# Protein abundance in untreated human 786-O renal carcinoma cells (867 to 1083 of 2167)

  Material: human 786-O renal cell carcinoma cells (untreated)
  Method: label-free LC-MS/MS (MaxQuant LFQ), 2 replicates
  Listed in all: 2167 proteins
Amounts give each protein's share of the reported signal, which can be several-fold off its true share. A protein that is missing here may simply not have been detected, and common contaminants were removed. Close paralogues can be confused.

{"gene": "TXLNA", "accession": "P40222", "description": "Alpha-taxilin", "amount (ppm)": 110}
{"gene": "SEC22B", "accession": "O75396", "description": "Vesicle-trafficking protein SEC22b", "amount (ppm)": 110}
{"gene": "CKAP5", "accession": "Q14008", "description": "Cytoskeleton-associated protein 5", "amount (ppm)": 110}
{"gene": "PFDN1", "accession": "O60925", "description": "Prefoldin subunit 1", "amount (ppm)": 110}
{"gene": "PSMB7", "accession": "Q99436", "description": "Proteasome subunit beta type-7", "amount (ppm)": 110}
{"gene": "TYMS", "accession": "P04818", "description": "Thymidylate synthase", "amount (ppm)": 110}
{"gene": "GNG12", "accession": "Q9UBI6", "description": "Guanine nucleotide-binding protein G(I)/G(S)/G(O) subunit gamma-12", "amount (ppm)": 110}
{"gene": "NAA15/NAA16", "accession": "Q9BXJ9", "description": "N-alpha-acetyltransferase 15, NatA auxiliary subunit", "amount (ppm)": 110}
{"gene": "GRN", "accession": "P28799", "description": "Progranulin", "amount (ppm)": 110}
{"gene": "NUMA1", "accession": "Q14980", "description": "Nuclear mitotic apparatus protein 1", "amount (ppm)": 110}
{"gene": "MRTO4", "accession": "Q9UKD2", "description": "mRNA turnover protein 4 homolog", "amount (ppm)": 100}
{"gene": "SLIRP", "accession": "Q9GZT3", "description": "SRA stem-loop-interacting RNA-binding protein, mitochondrial", "amount (ppm)": 100}
{"gene": "COX4I1", "accession": "P13073", "description": "Cytochrome c oxidase subunit 4 isoform 1, mitochondrial", "amount (ppm)": 100}
{"gene": "ARPC4", "accession": "P59998", "description": "Actin-related protein 2/3 complex subunit 4", "amount (ppm)": 100}
{"gene": "GALNT2", "accession": "Q10471", "description": "Polypeptide N-acetylgalactosaminyltransferase 2", "amount (ppm)": 100}
{"gene": "SRP9", "accession": "P49458", "description": "Signal recognition particle 9 kDa protein", "amount (ppm)": 100}
{"gene": "LONP1", "accession": "P36776", "description": "Lon protease homolog, mitochondrial", "amount (ppm)": 100}
{"gene": "LYPLA1", "accession": "O75608", "description": "Acyl-protein thioesterase 1", "amount (ppm)": 100}
{"gene": "SUGT1", "accession": "Q9Y2Z0", "description": "Protein SGT1 homolog", "amount (ppm)": 100}
{"gene": "UQCRH", "accession": "P07919", "description": "Cytochrome b-c1 complex subunit 6, mitochondrial", "amount (ppm)": 100}
{"gene": "UBQLN1", "accession": "Q9UMX0", "description": "Ubiquilin-1", "amount (ppm)": 100}
{"gene": "CHCHD3", "accession": "Q9NX63", "description": "MICOS complex subunit MIC19", "amount (ppm)": 100}
{"gene": "TMX1", "accession": "Q9H3N1", "description": "Thioredoxin-related transmembrane protein 1", "amount (ppm)": 100}
{"gene": "MANF", "accession": "P55145", "description": "Mesencephalic astrocyte-derived neurotrophic factor", "amount (ppm)": 100}
{"gene": "SLC25A24", "accession": "Q6NUK1", "description": "Mitochondrial adenyl nucleotide antiporter SLC25A24", "amount (ppm)": 100}
{"gene": "ADH5", "accession": "P11766", "description": "Alcohol dehydrogenase class-3", "amount (ppm)": 100}
{"gene": "NUP93", "accession": "Q8N1F7", "description": "Nuclear pore complex protein Nup93", "amount (ppm)": 100}
{"gene": "RAB18", "accession": "Q9NP72", "description": "Ras-related protein Rab-18", "amount (ppm)": 100}
{"gene": "SLC25A13", "accession": "Q9UJS0", "description": "Electrogenic aspartate/glutamate antiporter SLC25A13, mitochondrial", "amount (ppm)": 100}
{"gene": "CHORDC1", "accession": "Q9UHD1", "description": "Cysteine and histidine-rich domain-containing protein 1", "amount (ppm)": 100}
{"gene": "GSS", "accession": "P48637", "description": "Glutathione synthetase", "amount (ppm)": 100}
{"gene": "UAP1", "accession": "Q16222", "description": "UDP-N-acetylhexosamine pyrophosphorylase", "amount (ppm)": 100}
{"gene": "PITPNB", "accession": "P48739", "description": "Phosphatidylinositol transfer protein beta isoform", "amount (ppm)": 100}
{"gene": "TCOF1", "accession": "Q13428", "description": "Treacle protein", "amount (ppm)": 100}
{"gene": "PALM2AKAP2", "accession": "Q9Y2D5", "description": "PALM2-AKAP2 fusion protein", "amount (ppm)": 100}
{"gene": "LIMS1/LIMS2", "accession": "P48059", "description": "LIM and senescent cell antigen-like-containing domain protein 1", "amount (ppm)": 100}
{"gene": "LAMB1", "accession": "P07942", "description": "Laminin subunit beta-1", "amount (ppm)": 99}
{"gene": "BOLA2", "accession": "Q9H3K6", "description": "BolA-like protein 2", "amount (ppm)": 99}
{"gene": "H1-4/H1-6/H1-1", "accession": "P10412", "description": "Histone H1.4", "amount (ppm)": 98}
{"gene": "HSP90AB4P", "accession": "Q58FF6", "description": "Putative heat shock protein HSP 90-beta 4", "amount (ppm)": 98}
{"gene": "SRP14", "accession": "P37108", "description": "Signal recognition particle 14 kDa protein", "amount (ppm)": 97}
{"gene": "PCMT1", "accession": "P22061", "description": "Protein-L-isoaspartate(D-aspartate) O-methyltransferase", "amount (ppm)": 97}
{"gene": "TRAP1", "accession": "Q12931", "description": "Heat shock protein 75 kDa, mitochondrial", "amount (ppm)": 97}
{"gene": "CHD4/CHD5/CHD3", "accession": "Q14839", "description": "Chromodomain-helicase-DNA-binding protein 4", "amount (ppm)": 97}
{"gene": "ABCF2", "accession": "Q9UG63", "description": "ATP-binding cassette sub-family F member 2", "amount (ppm)": 97}
{"gene": "UQCRC2", "accession": "P22695", "description": "Cytochrome b-c1 complex subunit 2, mitochondrial", "amount (ppm)": 96}
{"gene": "FSTL1", "accession": "Q12841", "description": "Follistatin-related protein 1", "amount (ppm)": 96}
{"gene": "PSMD14", "accession": "O00487", "description": "26S proteasome non-ATPase regulatory subunit 14", "amount (ppm)": 96}
{"gene": "LRPAP1", "accession": "P30533", "description": "Alpha-2-macroglobulin receptor-associated protein", "amount (ppm)": 96}
{"gene": "TOMM34", "accession": "Q15785", "description": "Mitochondrial import receptor subunit TOM34", "amount (ppm)": 96}
{"gene": "VBP1", "accession": "P61758", "description": "Prefoldin subunit 3", "amount (ppm)": 95}
{"gene": "DBNL", "accession": "Q9UJU6", "description": "Drebrin-like protein", "amount (ppm)": 95}
{"gene": "PTBP3", "accession": "O95758", "description": "Polypyrimidine tract-binding protein 3", "amount (ppm)": 94}
{"gene": "DDX39B", "accession": "Q13838", "description": "Spliceosome RNA helicase DDX39B", "amount (ppm)": 94}
{"gene": "PPME1", "accession": "Q9Y570", "description": "Protein phosphatase methylesterase 1", "amount (ppm)": 94}
{"gene": "BIN1", "accession": "O00499", "description": "Myc box-dependent-interacting protein 1", "amount (ppm)": 93}
{"gene": "AHCYL1/AHCYL2", "accession": "O43865", "description": "S-adenosylhomocysteine hydrolase-like protein 1", "amount (ppm)": 93}
{"gene": "APRT", "accession": "P07741", "description": "Adenine phosphoribosyltransferase", "amount (ppm)": 93}
{"gene": "EHD1", "accession": "Q9H4M9", "description": "EH domain-containing protein 1", "amount (ppm)": 93}
{"gene": "GNAI2", "accession": "P04899", "description": "Guanine nucleotide-binding protein G(i) subunit alpha-2", "amount (ppm)": 92}
{"gene": "RAB14", "accession": "P61106", "description": "Ras-related protein Rab-14", "amount (ppm)": 92}
{"gene": "ATXN10", "accession": "Q9UBB4", "description": "Ataxin-10", "amount (ppm)": 92}
{"gene": "SEC61A1/SEC61A2", "accession": "P61619", "description": "Protein transport protein Sec61 subunit alpha isoform 1", "amount (ppm)": 92}
{"gene": "ACAT2", "accession": "Q9BWD1", "description": "Acetyl-CoA acetyltransferase, cytosolic", "amount (ppm)": 92}
{"gene": "HLA-B", "accession": "P01889", "description": "HLA class I histocompatibility antigen, B alpha chain", "amount (ppm)": 92}
{"gene": "VPS29", "accession": "Q9UBQ0", "description": "Vacuolar protein sorting-associated protein 29", "amount (ppm)": 91}
{"gene": "FLII", "accession": "Q13045", "description": "Protein flightless-1 homolog", "amount (ppm)": 91}
{"gene": "RECQL", "accession": "P46063", "description": "ATP-dependent DNA helicase Q1", "amount (ppm)": 91}
{"gene": "NSFL1C", "accession": "Q9UNZ2", "description": "NSFL1 cofactor p47", "amount (ppm)": 90}
{"gene": "MYL9", "accession": "P24844", "description": "Myosin regulatory light polypeptide 9", "amount (ppm)": 90}
{"gene": "SRRM2", "accession": "Q9UQ35", "description": "Serine/arginine repetitive matrix protein 2", "amount (ppm)": 90}
{"gene": "ACADVL", "accession": "P49748", "description": "Very long-chain specific acyl-CoA dehydrogenase, mitochondrial", "amount (ppm)": 90}
{"gene": "CFL2", "accession": "Q9Y281", "description": "Cofilin-2", "amount (ppm)": 90}
{"gene": "SEPTIN8", "accession": "Q92599", "description": "Septin-8", "amount (ppm)": 90}
{"gene": "SLC16A3", "accession": "O15427", "description": "Monocarboxylate transporter 4", "amount (ppm)": 90}
{"gene": "ELOB", "accession": "Q15370", "description": "Elongin-B", "amount (ppm)": 90}
{"gene": "POFUT1", "accession": "Q9H488", "description": "GDP-fucose protein O-fucosyltransferase 1", "amount (ppm)": 90}
{"gene": "APMAP", "accession": "Q9HDC9", "description": "Adipocyte plasma membrane-associated protein", "amount (ppm)": 89}
{"gene": "ATXN2L", "accession": "Q8WWM7", "description": "Ataxin-2-like protein", "amount (ppm)": 89}
{"gene": "SOD2", "accession": "P04179", "description": "Superoxide dismutase [Mn], mitochondrial", "amount (ppm)": 89}
{"gene": "AK4", "accession": "P27144", "description": "Adenylate kinase 4, mitochondrial", "amount (ppm)": 88}
{"gene": "CD151", "accession": "P48509", "description": "CD151 antigen", "amount (ppm)": 88}
{"gene": "RALA", "accession": "P11233", "description": "Ras-related protein Ral-A", "amount (ppm)": 88}
{"gene": "MYDGF", "accession": "Q969H8", "description": "Myeloid-derived growth factor", "amount (ppm)": 88}
{"gene": "ERO1A/ERO1B", "accession": "Q96HE7", "description": "ERO1-like protein alpha", "amount (ppm)": 88}
{"gene": "UFM1", "accession": "P61960", "description": "Ubiquitin-fold modifier 1", "amount (ppm)": 88}
{"gene": "AGPS", "accession": "O00116", "description": "Alkyldihydroxyacetonephosphate synthase, peroxisomal", "amount (ppm)": 87}
{"gene": "METAP1", "accession": "P53582", "description": "Methionine aminopeptidase 1", "amount (ppm)": 87}
{"gene": "IARS2", "accession": "Q9NSE4", "description": "Isoleucine--tRNA ligase, mitochondrial", "amount (ppm)": 87}
{"gene": "PXN", "accession": "P49023", "description": "Paxillin", "amount (ppm)": 87}
{"gene": "HPRT1", "accession": "P00492", "description": "Hypoxanthine-guanine phosphoribosyltransferase", "amount (ppm)": 87}
{"gene": "EBNA1BP2", "accession": "Q99848", "description": "Probable rRNA-processing protein EBP2", "amount (ppm)": 87}
{"gene": "FARSA", "accession": "Q9Y285", "description": "Phenylalanine--tRNA ligase alpha subunit", "amount (ppm)": 87}
{"gene": "FEN1", "accession": "P39748", "description": "Flap endonuclease 1", "amount (ppm)": 86}
{"gene": "AIFM1", "accession": "O95831", "description": "Apoptosis-inducing factor 1, mitochondrial", "amount (ppm)": 86}
{"gene": "PYGB", "accession": "P11216", "description": "Glycogen phosphorylase, brain form", "amount (ppm)": 85}
{"gene": "QPRT", "accession": "Q15274", "description": "Nicotinate-nucleotide pyrophosphorylase [carboxylating]", "amount (ppm)": 85}
{"gene": "GFRA1", "accession": "P56159", "description": "GDNF family receptor alpha-1", "amount (ppm)": 85}
{"gene": "PDHB", "accession": "P11177", "description": "Pyruvate dehydrogenase E1 component subunit beta, mitochondrial", "amount (ppm)": 85}
{"gene": "YKT6", "accession": "O15498", "description": "Synaptobrevin homolog YKT6", "amount (ppm)": 85}
{"gene": "TECR", "accession": "Q9NZ01", "description": "Very-long-chain enoyl-CoA reductase", "amount (ppm)": 85}
{"gene": "TAF15", "accession": "Q92804", "description": "TATA-binding protein-associated factor 2N", "amount (ppm)": 85}
{"gene": "VAPA", "accession": "Q9P0L0", "description": "Vesicle-associated membrane protein-associated protein A", "amount (ppm)": 84}
{"gene": "PTPA", "accession": "Q15257", "description": "Serine/threonine-protein phosphatase 2A activator", "amount (ppm)": 84}
{"gene": "HMGCS1", "accession": "Q01581", "description": "Hydroxymethylglutaryl-CoA synthase, cytoplasmic", "amount (ppm)": 84}
{"gene": "CTSA", "accession": "P10619", "description": "Lysosomal protective protein", "amount (ppm)": 82}
{"gene": "SH3BGRL3", "accession": "Q9H299", "description": "SH3 domain-binding glutamic acid-rich-like protein 3", "amount (ppm)": 82}
{"gene": "CASP7", "accession": "P55210", "description": "Caspase-7", "amount (ppm)": 82}
{"gene": "PDHA1", "accession": "P08559", "description": "Pyruvate dehydrogenase E1 component subunit alpha, somatic form, mitochondrial", "amount (ppm)": 82}
{"gene": "RHEB", "accession": "Q15382", "description": "GTP-binding protein Rheb", "amount (ppm)": 82}
{"gene": "EPHA2/EPHA6/EPHB1/…", "accession": "P29317", "description": "Ephrin type-A receptor 2", "amount (ppm)": 81}
{"gene": "SMC3", "accession": "Q9UQE7", "description": "Structural maintenance of chromosomes protein 3", "amount (ppm)": 81}
{"gene": "ATP5PB", "accession": "P24539", "description": "ATP synthase peripheral stalk subunit b, mitochondrial", "amount (ppm)": 81}
{"gene": "TXNDC12", "accession": "O95881", "description": "Thioredoxin domain-containing protein 12", "amount (ppm)": 81}
{"gene": "TMOD3", "accession": "Q9NYL9", "description": "Tropomodulin-3", "amount (ppm)": 81}
{"gene": "BCLAF1", "accession": "Q9NYF8", "description": "Bcl-2-associated transcription factor 1", "amount (ppm)": 80}
{"gene": "NUCB1", "accession": "Q02818", "description": "Nucleobindin-1", "amount (ppm)": 80}
{"gene": "RBM25", "accession": "P49756", "description": "RNA-binding protein 25", "amount (ppm)": 80}
{"gene": "DHCR24", "accession": "Q15392", "description": "Delta(24)-sterol reductase", "amount (ppm)": 80}
{"gene": "PHF5A", "accession": "Q7RTV0", "description": "PHD finger-like domain-containing protein 5A", "amount (ppm)": 80}
{"gene": "SNRPC", "accession": "P09234", "description": "U1 small nuclear ribonucleoprotein C", "amount (ppm)": 79}
{"gene": "HM13", "accession": "Q8TCT9", "description": "Signal peptide peptidase", "amount (ppm)": 78}
{"gene": "RRM2/RRM2B", "accession": "P31350", "description": "Ribonucleoside-diphosphate reductase subunit M2", "amount (ppm)": 78}
{"gene": "COPZ1", "accession": "P61923", "description": "Coatomer subunit zeta-1", "amount (ppm)": 78}
{"gene": "CCDC124", "accession": "Q96CT7", "description": "Coiled-coil domain-containing protein 124", "amount (ppm)": 78}
{"gene": "ATP5MG", "accession": "O75964", "description": "ATP synthase F(0) complex subunit g, mitochondrial", "amount (ppm)": 77}
{"gene": "ARF5", "accession": "P84085", "description": "ADP-ribosylation factor 5", "amount (ppm)": 77}
{"gene": "SRSF10/SRSF12", "accession": "O75494", "description": "Serine/arginine-rich splicing factor 10", "amount (ppm)": 77}
{"gene": "PRPF40A", "accession": "O75400", "description": "Pre-mRNA-processing factor 40 homolog A", "amount (ppm)": 77}
{"gene": "AMPD2", "accession": "Q01433", "description": "AMP deaminase 2", "amount (ppm)": 77}
{"gene": "DDX42", "accession": "Q86XP3", "description": "ATP-dependent RNA helicase DDX42", "amount (ppm)": 77}
{"gene": "C1QBP", "accession": "Q07021", "description": "Complement component 1 Q subcomponent-binding protein, mitochondrial", "amount (ppm)": 77}
{"gene": "SF1", "accession": "Q15637", "description": "Splicing factor 1", "amount (ppm)": 77}
{"gene": "PSME2", "accession": "Q9UL46", "description": "Proteasome activator complex subunit 2", "amount (ppm)": 76}
{"gene": "UBE2C", "accession": "O00762", "description": "Ubiquitin-conjugating enzyme E2 C", "amount (ppm)": 76}
{"gene": "SRSF9", "accession": "Q13242", "description": "Serine/arginine-rich splicing factor 9", "amount (ppm)": 76}
{"gene": "ASNS", "accession": "P08243", "description": "Asparagine synthetase [glutamine-hydrolyzing]", "amount (ppm)": 76}
{"gene": "CYRIB/CYRIA", "accession": "Q9NUQ9", "description": "CYFIP-related Rac1 interactor B", "amount (ppm)": 76}
{"gene": "HNRNPUL2", "accession": "Q1KMD3", "description": "Heterogeneous nuclear ribonucleoprotein U-like protein 2", "amount (ppm)": 76}
{"gene": "DDX18", "accession": "Q9NVP1", "description": "ATP-dependent RNA helicase DDX18", "amount (ppm)": 76}
{"gene": "ZC3HAV1/PARP12", "accession": "Q7Z2W4", "description": "Zinc finger CCCH-type antiviral protein 1", "amount (ppm)": 75}
{"gene": "UROD", "accession": "P06132", "description": "Uroporphyrinogen decarboxylase", "amount (ppm)": 75}
{"gene": "GTF2I/GTF2IRD2/GTF2IRD2B", "accession": "P78347", "description": "General transcription factor II-I", "amount (ppm)": 75}
{"gene": "DRG1", "accession": "Q9Y295", "description": "Developmentally-regulated GTP-binding protein 1", "amount (ppm)": 75}
{"gene": "PES1", "accession": "O00541", "description": "Pescadillo homolog", "amount (ppm)": 75}
{"gene": "YTHDF3", "accession": "Q7Z739", "description": "YTH domain-containing family protein 3", "amount (ppm)": 75}
{"gene": "DIAPH1", "accession": "O60610", "description": "Protein diaphanous homolog 1", "amount (ppm)": 75}
{"gene": "CBR1", "accession": "P16152", "description": "Carbonyl reductase [NADPH] 1", "amount (ppm)": 75}
{"gene": "TOP1/TOP1MT", "accession": "P11387", "description": "DNA topoisomerase 1", "amount (ppm)": 74}
{"gene": "TGFBI", "accession": "Q15582", "description": "Transforming growth factor-beta-induced protein ig-h3", "amount (ppm)": 74}
{"gene": "ILK", "accession": "Q13418", "description": "Scaffold protein ILK", "amount (ppm)": 74}
{"gene": "S100A13", "accession": "Q99584", "description": "Protein S100-A13", "amount (ppm)": 74}
{"gene": "PIN1/PIN1P1", "accession": "Q13526", "description": "Peptidyl-prolyl cis-trans isomerase NIMA-interacting 1", "amount (ppm)": 74}
{"gene": "MAGED2/TRO", "accession": "Q9UNF1", "description": "Melanoma-associated antigen D2", "amount (ppm)": 74}
{"gene": "DNMT1", "accession": "P26358", "description": "DNA (cytosine-5)-methyltransferase 1", "amount (ppm)": 74}
{"gene": "MRPL12", "accession": "P52815", "description": "Large ribosomal subunit protein bL12m", "amount (ppm)": 73}
{"gene": "CIRBP", "accession": "Q14011", "description": "Cold-inducible RNA-binding protein", "amount (ppm)": 73}
{"gene": "EIF3J", "accession": "O75822", "description": "Eukaryotic translation initiation factor 3 subunit J", "amount (ppm)": 73}
{"gene": "HAT1", "accession": "O14929", "description": "Histone acetyltransferase type B catalytic subunit", "amount (ppm)": 73}
{"gene": "PSMB4", "accession": "P28070", "description": "Proteasome subunit beta type-4", "amount (ppm)": 73}
{"gene": "SDF4", "accession": "Q9BRK5", "description": "45 kDa calcium-binding protein", "amount (ppm)": 73}
{"gene": "PRKCA/PRKCB/PRKCG", "accession": "P17252", "description": "Protein kinase C alpha type", "amount (ppm)": 72}
{"gene": "PRKAR1A/PRKAR1B", "accession": "P10644", "description": "cAMP-dependent protein kinase type I-alpha regulatory subunit", "amount (ppm)": 72}
{"gene": "ATP5PF", "accession": "P18859", "description": "ATP synthase peripheral stalk subunit F6, mitochondrial", "amount (ppm)": 72}
{"gene": "GNAS/GNAL", "accession": "P63092", "description": "Guanine nucleotide-binding protein G(s) subunit alpha isoforms short", "amount (ppm)": 72}
{"gene": "KTN1/MARF1", "accession": "Q86UP2", "description": "Kinectin", "amount (ppm)": 72}
{"gene": "TPD52", "accession": "P55327", "description": "Tumor protein D52", "amount (ppm)": 71}
{"gene": "MYH10", "accession": "P35580", "description": "Myosin-10", "amount (ppm)": 71}
{"gene": "VPS26A", "accession": "O75436", "description": "Vacuolar protein sorting-associated protein 26A", "amount (ppm)": 71}
{"gene": "ATP2B4", "accession": "P23634", "description": "Plasma membrane calcium-transporting ATPase 4", "amount (ppm)": 70}
{"gene": "SF3A2", "accession": "Q15428", "description": "Splicing factor 3A subunit 2", "amount (ppm)": 70}
{"gene": "PSMD10", "accession": "O75832", "description": "26S proteasome non-ATPase regulatory subunit 10", "amount (ppm)": 70}
{"gene": "EMC1", "accession": "Q8N766", "description": "ER membrane protein complex subunit 1", "amount (ppm)": 70}
{"gene": "CD81", "accession": "P60033", "description": "CD81 antigen", "amount (ppm)": 69}
{"gene": "SEC24C", "accession": "P53992", "description": "Protein transport protein Sec24C", "amount (ppm)": 69}
{"gene": "SCARB2", "accession": "Q14108", "description": "Lysosome membrane protein 2", "amount (ppm)": 68}
{"gene": "LIMA1", "accession": "Q9UHB6", "description": "LIM domain and actin-binding protein 1", "amount (ppm)": 68}
{"gene": "UBE2M", "accession": "P61081", "description": "NEDD8-conjugating enzyme Ubc12", "amount (ppm)": 68}
{"gene": "NPLOC4", "accession": "Q8TAT6", "description": "Nuclear protein localization protein 4 homolog", "amount (ppm)": 67}
{"gene": "CARHSP1", "accession": "Q9Y2V2", "description": "Calcium-regulated heat-stable protein 1", "amount (ppm)": 67}
{"gene": "GCLM", "accession": "P48507", "description": "Glutamate--cysteine ligase regulatory subunit", "amount (ppm)": 67}
{"gene": "HNRNPH2", "accession": "P55795", "description": "Heterogeneous nuclear ribonucleoprotein H2", "amount (ppm)": 67}
{"gene": "HGS", "accession": "O14964", "description": "Hepatocyte growth factor-regulated tyrosine kinase substrate", "amount (ppm)": 67}
{"gene": "RRP1B", "accession": "Q14684", "description": "Ribosomal RNA processing protein 1 homolog B", "amount (ppm)": 67}
{"gene": "ARFGAP1", "accession": "Q8N6T3", "description": "ADP-ribosylation factor GTPase-activating protein 1", "amount (ppm)": 67}
{"gene": "SNRPA", "accession": "P09012", "description": "U1 small nuclear ribonucleoprotein A", "amount (ppm)": 67}
{"gene": "PITRM1", "accession": "Q5JRX3", "description": "Presequence protease, mitochondrial", "amount (ppm)": 67}
{"gene": "UQCRB", "accession": "P14927", "description": "Cytochrome b-c1 complex subunit 7", "amount (ppm)": 67}
{"gene": "HADH", "accession": "Q16836", "description": "Hydroxyacyl-coenzyme A dehydrogenase, mitochondrial", "amount (ppm)": 66}
{"gene": "LMAN2", "accession": "Q12907", "description": "Vesicular integral-membrane protein VIP36", "amount (ppm)": 66}
{"gene": "UBE2I", "accession": "P63279", "description": "SUMO-conjugating enzyme UBC9", "amount (ppm)": 66}
{"gene": "SNRNP40", "accession": "Q96DI7", "description": "U5 small nuclear ribonucleoprotein 40 kDa protein", "amount (ppm)": 66}
{"gene": "PGM3", "accession": "O95394", "description": "Phosphoacetylglucosamine mutase", "amount (ppm)": 66}
{"gene": "DPYSL2", "accession": "Q16555", "description": "Dihydropyrimidinase-related protein 2", "amount (ppm)": 66}
{"gene": "SSR1", "accession": "P43307", "description": "Translocon-associated protein subunit alpha", "amount (ppm)": 66}
{"gene": "SPAG9/MAPK8IP3", "accession": "O60271", "description": "C-Jun-amino-terminal kinase-interacting protein 4", "amount (ppm)": 66}
{"gene": "TBCB", "accession": "Q99426", "description": "Tubulin-folding cofactor B", "amount (ppm)": 66}
{"gene": "DCTPP1", "accession": "Q9H773", "description": "dCTP pyrophosphatase 1", "amount (ppm)": 66}
{"gene": "FTSJ3", "accession": "Q8IY81", "description": "pre-rRNA 2'-O-ribose RNA methyltransferase FTSJ3", "amount (ppm)": 65}
{"gene": "RBM39/RBM23", "accession": "Q14498", "description": "RNA-binding protein 39", "amount (ppm)": 65}
{"gene": "ECI1", "accession": "P42126", "description": "Enoyl-CoA delta isomerase 1, mitochondrial", "amount (ppm)": 65}
{"gene": "MTCH2", "accession": "Q9Y6C9", "description": "Mitochondrial carrier homolog 2", "amount (ppm)": 65}
{"gene": "BZW1", "accession": "Q7L1Q6", "description": "eIF5-mimic protein 2", "amount (ppm)": 64}
{"gene": "KLC1", "accession": "Q07866", "description": "Kinesin light chain 1", "amount (ppm)": 64}
{"gene": "EIF4E/EIF4E1B", "accession": "P06730", "description": "Eukaryotic translation initiation factor 4E", "amount (ppm)": 64}
{"gene": "TBL1XR1/TBL1X/TBL1Y", "accession": "Q9BZK7", "description": "F-box-like/WD repeat-containing protein TBL1XR1", "amount (ppm)": 64}
{"gene": "GMFB/GMFG", "accession": "P60983", "description": "Glia maturation factor beta", "amount (ppm)": 64}
{"gene": "OCIAD2", "accession": "Q56VL3", "description": "OCIA domain-containing protein 2", "amount (ppm)": 64}
{"gene": "ADK", "accession": "P55263", "description": "Adenosine kinase", "amount (ppm)": 64}
{"gene": "RAE1", "accession": "P78406", "description": "mRNA export factor RAE1", "amount (ppm)": 64}
{"gene": "DNAJB1", "accession": "P25685", "description": "DnaJ homolog subfamily B member 1", "amount (ppm)": 64}
{"gene": "LGALS3", "accession": "P17931", "description": "Galectin-3", "amount (ppm)": 64}
{"gene": "MARS1", "accession": "P56192", "description": "Methionine--tRNA ligase, cytoplasmic", "amount (ppm)": 64}
{"gene": "ALDH1B1", "accession": "P30837", "description": "Aldehyde dehydrogenase X, mitochondrial", "amount (ppm)": 64}
{"gene": "PEPD", "accession": "P12955", "description": "Xaa-Pro dipeptidase", "amount (ppm)": 63}
{"gene": "NAA50", "accession": "Q9GZZ1", "description": "N-alpha-acetyltransferase 50", "amount (ppm)": 63}
{"gene": "HCFC1/HCFC2", "accession": "P51610", "description": "Host cell factor 1", "amount (ppm)": 63}